== tsaD, tRNA N6-adenosine threonylcarbamoyltransferase, Pseudomonas putida [Q88QU6] ==

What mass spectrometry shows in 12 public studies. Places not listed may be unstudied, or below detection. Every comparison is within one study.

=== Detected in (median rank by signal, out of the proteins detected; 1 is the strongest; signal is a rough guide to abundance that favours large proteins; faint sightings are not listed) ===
- cultured cells	#1100 of 2000 (12 studies, middle half 980 to 1300)

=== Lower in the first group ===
- acetate vs glucose as carbon source, in Pseudomonas putida KT2440 wild-type strain cultures: 5.2× (n=3)
- 30 mM NaF vs no NaF in PP_3125 deletion, in Pseudomonas putida KT2440 cells in early exponential growth: 1.9× (n=3)
- 0.2 mM NaF vs no NaF in crcB deletion, in Pseudomonas putida KT2440 cells in early exponential growth: 1.7× (n=3)

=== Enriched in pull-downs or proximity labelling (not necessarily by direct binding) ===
- PQQ2 probe vs native PQQ, in Pseudomonas putida KT2440 cells labeled in situ and enriched on streptavidin: 2.1× (n=4)